## TCDM_14317 (valine--tRNA ligase) in Trypanosoma cruzi [V5B7D4]

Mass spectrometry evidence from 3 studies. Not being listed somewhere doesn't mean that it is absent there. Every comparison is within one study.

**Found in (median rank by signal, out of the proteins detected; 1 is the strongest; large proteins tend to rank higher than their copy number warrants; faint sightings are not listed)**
- cultured cells | #470 of 3200 (3 studies, 420 to 910)
- cultured cells (Trypanosoma cruzi with Rattus norvegicus) | #540 of 3100 (1 study)
- cultured cells | #1200 of 1900 (1 study)

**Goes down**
- metacyclic trypomastigotes vs epimastigotes, in Trypanosoma cruzi Sylvio X10 metacyclic trypomastigotes purified from culture vs Trypanosoma cruzi Sylvio X10 epimastigotes from axenic culture: 1.3x (n=4)